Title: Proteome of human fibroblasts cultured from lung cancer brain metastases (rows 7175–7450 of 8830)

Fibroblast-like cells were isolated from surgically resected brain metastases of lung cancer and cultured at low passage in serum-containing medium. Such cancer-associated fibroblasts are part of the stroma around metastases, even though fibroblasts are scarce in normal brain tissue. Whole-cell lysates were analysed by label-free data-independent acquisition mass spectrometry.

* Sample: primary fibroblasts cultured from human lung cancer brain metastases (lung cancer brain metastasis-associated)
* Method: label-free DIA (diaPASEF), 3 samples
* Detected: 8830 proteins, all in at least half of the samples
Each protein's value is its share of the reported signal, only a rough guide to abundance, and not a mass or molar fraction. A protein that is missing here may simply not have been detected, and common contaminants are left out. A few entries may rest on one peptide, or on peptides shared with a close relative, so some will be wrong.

Interleukin-10 receptor subunit beta (IL10RB): 5.9 ppm; Leucine-rich repeat-containing protein 17 (LRRC17): 5.9 ppm; Nuclear receptor subfamily 4 group A member 3 (NR4A3): 5.9 ppm; Dyslexia-associated protein KIAA0319-like protein (KIAA0319L): 5.9 ppm; Regulator of G-protein signaling 10 (RGS10): 5.9 ppm; Atrophin-1 (ATN1): 5.9 ppm; DNA-directed RNA polymerase III subunit RPC6 (POLR3F): 5.9 ppm; Calcium uptake protein 3, mitochondrial (MICU3): 5.9 ppm; Soluble lamin-associated protein of 75 kDa (FAM169A): 5.8 ppm; DNA topoisomerase 3-alpha (TOP3A): 5.8 ppm; BTB/POZ domain-containing adapter for CUL3-mediated RhoA degradation protein 2 (TNFAIP1): 5.8 ppm; Leucine-rich repeats and immunoglobulin-like domains protein 3 (LRIG3): 5.8 ppm; E3 SUMO-protein ligase PIAS3 (PIAS3): 5.8 ppm; tRNA wybutosine-synthesizing protein 5 (TYW5): 5.8 ppm; Protein FAM234B (FAM234B): 5.8 ppm; DDB1- and CUL4-associated factor 5 (DCAF5): 5.8 ppm; Pre-mRNA-splicing factor 18 (PRPF18): 5.8 ppm; Immunoglobulin superfamily DCC subclass member 4 (IGDCC4): 5.8 ppm.
Zinc finger protein with KRAB and SCAN domains 1 (ZKSCAN1): 5.8 ppm; Sphingosine 1-phosphate receptor 2 (S1PR2): 5.8 ppm; Zinc finger HIT domain-containing protein 2 (ZNHIT2): 5.8 ppm; Ectonucleoside triphosphate diphosphohydrolase 6 (ENTPD6): 5.8 ppm; Serine/threonine-protein kinase 17A (STK17A): 5.8 ppm; Receptor expression-enhancing protein 6 (REEP6): 5.8 ppm; LysM and putative peptidoglycan-binding domain-containing protein 1 (LYSMD1): 5.8 ppm; Anaphase-promoting complex subunit 10 (ANAPC10): 5.8 ppm; Putative pre-mRNA-splicing factor ATP-dependent RNA helicase DHX32 (DHX32): 5.8 ppm; Nuclear respiratory factor 1 (NRF1): 5.8 ppm; NADPH-dependent diflavin oxidoreductase 1 (NDOR1): 5.8 ppm; Spermatogenesis-associated protein 33 (SPATA33): 5.8 ppm; Layilin (LAYN): 5.8 ppm; Retinoic acid receptor RXR-beta (RXRB): 5.8 ppm; Protein FAM76A (FAM76A): 5.8 ppm; Ectonucleoside triphosphate diphosphohydrolase 3 (ENTPD3): 5.8 ppm; Transmembrane and coiled-coil domains protein 1 (TMCC1): 5.8 ppm; Cysteine protease ATG4C (ATG4C): 5.8 ppm.
CUB domain-containing protein 1 (CDCP1): 5.8 ppm; RING finger protein 24 (RNF24): 5.8 ppm; Sushi repeat-containing protein SRPX2 (SRPX2): 5.8 ppm; Uncharacterized protein C19orf47 (C19orf47): 5.7 ppm; Hydroxyacyl-thioester dehydratase type 2, mitochondrial (HTD2): 5.7 ppm; Afadin- and alpha-actinin-binding protein (SSX2IP): 5.7 ppm; Leukocyte receptor cluster member 8 (LENG8): 5.7 ppm; E3 ubiquitin-protein ligase TRIM62 (TRIM62): 5.7 ppm; Intermediate filament family orphan 2 (IFFO2): 5.7 ppm; Centromere protein C (CENPC): 5.7 ppm; Aprataxin (APTX): 5.7 ppm; Prenylated Rab acceptor protein 1 (RABAC1): 5.7 ppm; MAP kinase-activating death domain protein (MADD): 5.7 ppm; Nucleolar protein 8 (NOL8): 5.7 ppm; Zinc finger MYND domain-containing protein 11 (ZMYND11): 5.7 ppm; Cilia- and flagella-associated protein 97 (CFAP97): 5.7 ppm; Transcription initiation protein SPT3 homolog (SUPT3H): 5.7 ppm; Cap-specific mRNA (nucleoside-2'-O-)-methyltransferase 2 (CMTR2): 5.7 ppm.
EEF1A lysine methyltransferase 2 (EEF1AKMT2): 5.7 ppm; DCN1-like protein 5 (DCUN1D5): 5.7 ppm; Ectonucleoside triphosphate diphosphohydrolase 7 (ENTPD7): 5.7 ppm; Kelch repeat and BTB domain-containing protein 2 (KBTBD2): 5.7 ppm; Arginine-glutamic acid dipeptide repeats protein (RERE): 5.7 ppm; Deoxyhypusine synthase (DHPS): 5.7 ppm; Pleckstrin homology domain-containing family A member 2 (PLEKHA2): 5.7 ppm; HAUS augmin-like complex subunit 6 (HAUS6): 5.7 ppm; Sterol regulatory element-binding protein 2 (SREBF2): 5.7 ppm; Microtubule nucleation factor SSNA1 (SSNA1): 5.7 ppm; tRNA wybutosine-synthesizing protein 4 (LCMT2): 5.7 ppm; Acyl-coenzyme A thioesterase 11 (ACOT11): 5.7 ppm; Protein KHNYN (KHNYN): 5.7 ppm; Protein LBH (LBH): 5.7 ppm; E3 SUMO-protein ligase ZNF451 (ZNF451): 5.6 ppm; TRAF3-interacting protein 1 (TRAF3IP1): 5.6 ppm; Zinc finger protein 148 (ZNF148): 5.6 ppm; Transmembrane protein 150A (TMEM150A): 5.6 ppm.
Intermembrane lipid transfer protein VPS13B (VPS13B): 5.6 ppm; Mitotic deacetylase-associated SANT domain protein (MIDEAS): 5.6 ppm; tRNA N6-adenosine threonylcarbamoyltransferase, mitochondrial (OSGEPL1): 5.6 ppm; F-box only protein 4 (FBXO4): 5.6 ppm; Caspase-9 (CASP9): 5.6 ppm; Protein ARV1 (ARV1): 5.6 ppm; Protein Wiz (WIZ): 5.6 ppm; RING finger and CHY zinc finger domain-containing protein 1 (RCHY1): 5.6 ppm; Collagen alpha-1(VII) chain (COL7A1): 5.6 ppm; RNA polymerase I-specific transcription initiation factor RRN3 (RRN3): 5.6 ppm; Chromatin-remodeling ATPase INO80 (INO80): 5.6 ppm; Tectonic-1 (TCTN1): 5.6 ppm; TNF receptor-associated factor 1 (TRAF1): 5.6 ppm; Palmitoyltransferase ZDHHC17 (ZDHHC17): 5.6 ppm; Syntenin-2 (SDCBP2): 5.6 ppm; rRNA methyltransferase 1, mitochondrial (MRM1): 5.6 ppm; Sentrin-specific protease 1 (SENP1): 5.6 ppm; DNA-binding protein inhibitor ID-3 (ID3): 5.6 ppm.
Chromodomain-helicase-DNA-binding protein 2 (CHD2): 5.6 ppm; LIM and calponin homology domains-containing protein 1 (LIMCH1): 5.6 ppm; Kinetochore-associated protein NSL1 homolog (NSL1): 5.6 ppm; SH3 and PX domain-containing protein 2A (SH3PXD2A): 5.6 ppm; Dermatan-sulfate epimerase (DSE): 5.6 ppm; Plexin-B3 (PLXNB3): 5.6 ppm; Pre-mRNA-splicing factor SYF2 (SYF2): 5.6 ppm; RNA-binding protein MEX3D (MEX3D): 5.6 ppm; Cytochrome P450 4X1 (CYP4X1): 5.5 ppm; THO complex subunit 7 (THOC7): 5.5 ppm; Pleckstrin homology domain-containing family A member 3 (PLEKHA3): 5.5 ppm; Zinc finger protein 629 (ZNF629): 5.5 ppm; bMERB domain-containing protein 1 (BMERB1): 5.5 ppm; ER membrane protein complex subunit 10 (EMC10): 5.5 ppm; REST corepressor 1 (RCOR1): 5.5 ppm; Rho-related GTP-binding protein RhoD (RHOD): 5.5 ppm; B-cell CLL/lymphoma 7 protein family member C (BCL7C): 5.5 ppm; SWI/SNF-related matrix-associated actin-dependent regulator of chromatin subfamily D member 1 (SMARCD1): 5.5 ppm.
Probable ribonuclease ZC3H12C (ZC3H12C): 5.5 ppm; Ataxin-7-like protein 3B (ATXN7L3B): 5.5 ppm; Ubiquitin carboxyl-terminal hydrolase 33 (USP33): 5.5 ppm; Tumor protein p53-inducible nuclear protein 2 (TP53INP2): 5.5 ppm; Pre-mRNA cleavage complex 2 protein Pcf11 (PCF11): 5.5 ppm; E3 ubiquitin-protein ligase RNF220 (RNF220): 5.5 ppm; Complement C1r subcomponent-like protein (C1RL): 5.5 ppm; Histone-lysine N-methyltransferase 2D (KMT2D): 5.5 ppm; Pleckstrin homology domain-containing family A member 6 (PLEKHA6): 5.5 ppm; Zinc finger protein 593 (ZNF593): 5.5 ppm; GRAM domain-containing protein 4 (GRAMD4): 5.5 ppm; Large neutral amino acids transporter small subunit 4 (SLC43A2): 5.5 ppm; Protein lin-37 homolog (LIN37): 5.5 ppm; Puratrophin-1 (PLEKHG4): 5.5 ppm; Ubinuclein-1 (UBN1): 5.5 ppm; Transcription initiation factor IIE subunit beta (GTF2E2): 5.5 ppm; 18S rRNA (guanine-N(7))-methyltransferase (BUD23): 5.5 ppm; Lysine-rich nucleolar protein 1 (KNOP1): 5.5 ppm.
Zinc finger and BTB domain-containing protein 1 (ZBTB1): 5.5 ppm; F-box/WD repeat-containing protein 2 (FBXW2): 5.5 ppm; Thioredoxin-like protein 4B (TXNL4B): 5.5 ppm; Protein NDRG2 (NDRG2): 5.4 ppm; Toll-like receptor 1 (TLR1): 5.4 ppm, found in 2 of 3; Calcium and integrin-binding protein 1 (CIB1): 5.4 ppm; NADH dehydrogenase [ubiquinone] 1 alpha subcomplex subunit 4-like 2 (NDUFA4L2): 5.4 ppm; UDP-sugar transporter protein SLC35A5 (SLC35A5): 5.4 ppm; E3 ubiquitin-protein ligase Praja-1 (PJA1): 5.4 ppm; Frizzled-8 (FZD8): 5.4 ppm; Palmitoyltransferase ZDHHC12 (ZDHHC12): 5.4 ppm; Major facilitator superfamily domain-containing protein 12 (MFSD12): 5.4 ppm; Dual specificity protein phosphatase 14 (DUSP14): 5.4 ppm; Cysteine sulfinic acid decarboxylase (CSAD): 5.4 ppm; Reduced folate transporter (SLC19A1): 5.4 ppm; Calcium uniporter regulatory subunit MCUb, mitochondrial (MCUB): 5.4 ppm; BRCA2-interacting transcriptional repressor EMSY (EMSY): 5.4 ppm; Oncostatin-M-specific receptor subunit beta (OSMR): 5.4 ppm.
Kelch-like protein 24 (KLHL24): 5.4 ppm; Transcobalamin-2 (TCN2): 5.4 ppm; ADP-ribosylation factor-like protein 4D (ARL4D): 5.4 ppm; KICSTOR complex protein ITFG2 (ITFG2): 5.4 ppm; Probable RNA-binding protein 23 (RBM23): 5.4 ppm; Desmin (DES): 5.4 ppm; Tectonic-2 (TCTN2): 5.4 ppm; Cartilage oligomeric matrix protein (COMP): 5.4 ppm; Peroxisomal membrane protein PEX13 (PEX13): 5.4 ppm; Fanconi-associated nuclease 1 (FAN1): 5.4 ppm; Serine/threonine-protein kinase LATS2 (LATS2): 5.4 ppm; ATP-binding cassette sub-family C member 5 (ABCC5): 5.4 ppm; Zinc finger protein 830 (ZNF830): 5.4 ppm; Opioid growth factor receptor-like protein 1 (OGFRL1): 5.4 ppm; Sp110 nuclear body protein (SP110): 5.4 ppm; Protein lin-54 homolog (LIN54): 5.4 ppm; Dehydrogenase/reductase SDR family member 11 (DHRS11): 5.3 ppm; ATP-dependent RNA helicase DHX58 (DHX58): 5.3 ppm.
Secretion-regulating guanine nucleotide exchange factor (SERGEF): 5.3 ppm; Zinc finger protein 652 (ZNF652): 5.3 ppm; Structural maintenance of chromosomes protein 5 (SMC5): 5.3 ppm; Serine/threonine/tyrosine-interacting protein (STYX): 5.3 ppm; Transcription factor Sp3 (SP3): 5.3 ppm; Transcription intermediary factor 1-alpha (TRIM24): 5.3 ppm; S-methylmethionine--homocysteine S-methyltransferase BHMT2 (BHMT2): 5.3 ppm; Pecanex-like protein 1 (PCNX1): 5.3 ppm; Transforming growth factor beta-3 proprotein (TGFB3): 5.3 ppm; DNA-directed RNA polymerase III subunit RPC9 (CRCP): 5.3 ppm; Zinc fingers and homeoboxes protein 1 (ZHX1): 5.3 ppm; Netrin-1 (NTN1): 5.3 ppm; Transcription initiation factor TFIID subunit 10 (TAF10): 5.3 ppm; Phosphatidylinositol N-acetylglucosaminyltransferase subunit Q (PIGQ): 5.3 ppm; Proto-oncogene c-Rel (REL): 5.3 ppm; Protein mono-ADP-ribosyltransferase PARP16 (PARP16): 5.3 ppm; Probable RNA polymerase II nuclear localization protein SLC7A6OS (SLC7A6OS): 5.3 ppm; Tyrosine-protein kinase Tec (TEC): 5.3 ppm.
Angiomotin-like protein 1 (AMOTL1): 5.3 ppm; Fos-related antigen 2 (FOSL2): 5.3 ppm; Uncharacterized protein C6orf47 (C6orf47): 5.3 ppm; Rho GTPase-activating protein 42 (ARHGAP42): 5.3 ppm; Iron-sulfur cluster co-chaperone protein HscB (HSCB): 5.3 ppm; Kelch-like protein 4 (KLHL4): 5.3 ppm; Probable E3 ubiquitin-protein ligase DTX2 (DTX2): 5.3 ppm; Dynamin-1 (DNM1): 5.3 ppm; Leucine-rich repeat-containing protein 28 (LRRC28): 5.3 ppm; Phytanoyl-CoA dioxygenase, peroxisomal (PHYH): 5.3 ppm; Meckelin (TMEM67): 5.3 ppm; Trinucleotide repeat-containing gene 6C protein (TNRC6C): 5.3 ppm; MAP kinase-interacting serine/threonine-protein kinase 1 (MKNK1): 5.3 ppm; Serine/threonine-protein kinase ATR (ATR): 5.2 ppm; MAP3K7 C-terminal-like protein (MAP3K7CL): 5.2 ppm; NADH dehydrogenase (ubiquinone) complex I, assembly factor 6 (NDUFAF6): 5.2 ppm; SH2B adapter protein 3 (SH2B3): 5.2 ppm; Nucleolar MIF4G domain-containing protein 1 (NOM1): 5.2 ppm.
Protein strawberry notch homolog 1 (SBNO1): 5.2 ppm; Guanine nucleotide-binding protein G(z) subunit alpha (GNAZ): 5.2 ppm; Palmitoyltransferase ZDHHC9 (ZDHHC9): 5.2 ppm; E3 ubiquitin-protein ligase RNF135 (RNF135): 5.2 ppm; Oxysterol-binding protein 2 (OSBP2): 5.2 ppm; Zinc finger FYVE domain-containing protein 9 (ZFYVE9): 5.2 ppm; SPARC-related modular calcium-binding protein 2 (SMOC2): 5.2 ppm; Ubiquinol-cytochrome c reductase complex assembly factor 4 (UQCC4): 5.2 ppm; F-box only protein 32 (FBXO32): 5.2 ppm; Serine/threonine-protein kinase Chk2 (CHEK2): 5.2 ppm; Actin, gamma-enteric smooth muscle (ACTG2): 5.2 ppm, found in 2 of 3; NEDD4-binding protein 2 (N4BP2): 5.2 ppm; Zinc finger protein 574 (ZNF574): 5.2 ppm; Protocadherin gamma-B5 (PCDHGB5): 5.2 ppm; Transcription initiation factor TFIID subunit 4 (TAF4): 5.2 ppm; Hemicentin-2 (HMCN2): 5.2 ppm; E3 ubiquitin-protein ligase SH3RF3 (SH3RF3): 5.2 ppm; Retinoic acid receptor RXR-alpha (RXRA): 5.2 ppm.
Equilibrative nucleobase transporter 1 (SLC43A3): 5.2 ppm; DNA-directed RNA polymerase III subunit RPC5 (POLR3E): 5.2 ppm; Oligophrenin-1 (OPHN1): 5.2 ppm; Serine/threonine-protein kinase tousled-like 1 (TLK1): 5.2 ppm; ETS-related transcription factor Elf-1 (ELF1): 5.2 ppm; Nuclear pore membrane glycoprotein 210 (NUP210): 5.2 ppm; Deubiquitinase DESI2 (DESI2): 5.2 ppm; Histone acetyltransferase KAT6A (KAT6A): 5.2 ppm; Transcription factor SPT20 homolog (SUPT20H): 5.2 ppm; Homeobox protein PKNOX1 (PKNOX1): 5.2 ppm; Protein FAM76B (FAM76B): 5.2 ppm; USP6 N-terminal-like protein (USP6NL): 5.2 ppm; PR domain zinc finger protein 10 (PRDM10): 5.2 ppm; Casein kinase I isoform gamma-2 (CSNK1G2): 5.2 ppm; Cytoplasmic tRNA 2-thiolation protein 1 (CTU1): 5.2 ppm; Run domain Beclin-1-interacting and cysteine-rich domain-containing protein (RUBCN): 5.2 ppm; Palmitoyltransferase ZDHHC3 (ZDHHC3): 5.1 ppm; Rho guanine nucleotide exchange factor 9 (ARHGEF9): 5.1 ppm.
SH3 domain-binding protein 5 (SH3BP5): 5.1 ppm; Synaptotagmin-like protein 5 (SYTL5): 5.1 ppm; Mediator of RNA polymerase II transcription subunit 28 (MED28): 5.1 ppm; Methionine synthase reductase (MTRR): 5.1 ppm; Programmed cell death 1 ligand 2 (PDCD1LG2): 5.1 ppm; FYVE, RhoGEF and PH domain-containing protein 1 (FGD1): 5.1 ppm; Peroxisome biogenesis factor 10 (PEX10): 5.1 ppm; Pseudouridylate synthase TRUB2, mitochondrial (TRUB2): 5.1 ppm; Trafficking kinesin-binding protein 1 (TRAK1): 5.1 ppm; Mitogen-activated protein kinase kinase kinase 8 (MAP3K8): 5.1 ppm; Polycomb protein SUZ12 (SUZ12): 5.1 ppm; Zinc finger protein 362 (ZNF362): 5.1 ppm; Transcription initiation factor TFIID subunit 6 (TAF6): 5.1 ppm; Dystrobrevin beta (DTNB): 5.1 ppm; Nuclear protein MDM1 (MDM1): 5.1 ppm; Excitatory amino acid transporter 3 (SLC1A1): 5.1 ppm; PPP2R1A-PPP2R2A-interacting phosphatase regulator 1 (PABIR1): 5.1 ppm; AN1-type zinc finger protein 3 (ZFAND3): 5.1 ppm.
Glycerol-3-phosphate acyltransferase 1, mitochondrial (GPAM): 5.1 ppm; Slit homolog 2 protein (SLIT2): 5.1 ppm; Type 2 lactosamine alpha-2,3-sialyltransferase (ST3GAL6): 5.1 ppm; Protection of telomeres protein 1 (POT1): 5.1 ppm; Semaphorin-7A (SEMA7A): 5.1 ppm; Oxidoreductase NAD-binding domain-containing protein 1 (OXNAD1): 5.1 ppm; MAM domain-containing protein 2 (MAMDC2): 5.1 ppm; Reticulophagy regulator 1 (RETREG1): 5.1 ppm; Leucine zipper putative tumor suppressor 3 (LZTS3): 5.1 ppm; Kinesin-like protein KIF23 (KIF23): 5.1 ppm; Telomeric repeat-binding factor 2 (TERF2): 5.1 ppm; Protein odd-skipped-related 2 (OSR2): 5.1 ppm; Kinetochore protein Spc25 (SPC25): 5.1 ppm; Ras-related protein Rab-6B (RAB6B): 5.1 ppm, found in 2 of 3; Centrosome-associated protein 350 (CEP350): 5.1 ppm; Pleckstrin homology domain-containing family J member 1 (PLEKHJ1): 5 ppm; Protein ABHD14A (ABHD14A): 5 ppm; Proline-serine-threonine phosphatase-interacting protein 2 (PSTPIP2): 5 ppm.
F-box/WD repeat-containing protein 11 (FBXW11): 5 ppm; NAD-dependent protein deacylase sirtuin-6 (SIRT6): 5 ppm; BTB/POZ domain-containing protein KCTD18 (KCTD18): 5 ppm; DNA-directed DNA/RNA polymerase mu (POLM): 5 ppm; Pro-adrenomedullin (ADM): 5 ppm, found in 2 of 3; ATP-binding cassette sub-family C member 3 (ABCC3): 5 ppm.